**PP_2673 Pentapeptide repeat family protein, Pseudomonas putida**

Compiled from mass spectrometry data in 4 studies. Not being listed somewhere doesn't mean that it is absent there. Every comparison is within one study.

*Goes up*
1 g/L isoprenol vs no isoprenol, in Pseudomonas putida KT2440 carrying an empty vector: quantified only in 1 g/L isoprenol (n=4)

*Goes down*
isoprenol vs no isoprenol, in Pseudomonas putida KT2440 strain HGL0496 cultured in M9 glucose medium: 6.3-fold (n=3)
isoprenol vs no isoprenol, in Pseudomonas putida KT2440 strain HGL0500 cultured in M9 glucose medium: 19-fold (n=3)
isoprenol vs no isoprenol, in Pseudomonas putida KT2440 strain HGL0638 cultured in M9 glucose medium: 8.1-fold (n=3)
isoprenol vs no isoprenol, in Pseudomonas putida KT2440 strain HGL0640 cultured in M9 glucose medium: 3.5-fold (n=3)
CRISPRi PP_0368/PP_0528 array vs control strain, in Pseudomonas putida KT2440 cultures carrying CRISPRi gRNA arrays: quantified only in control (n=3)
CRISPRi PP_0368/PP_0812/PP_1769 array vs control strain, in Pseudomonas putida KT2440 cultures carrying CRISPRi gRNA arrays: quantified only in control (n=3)
acetate vs glucose as sole carbon source, in rhamnolipid-producing Pseudomonas putida JAG1 (KT2440 derivative) cells grown in M9 mineral medium: 1.6-fold (n=5)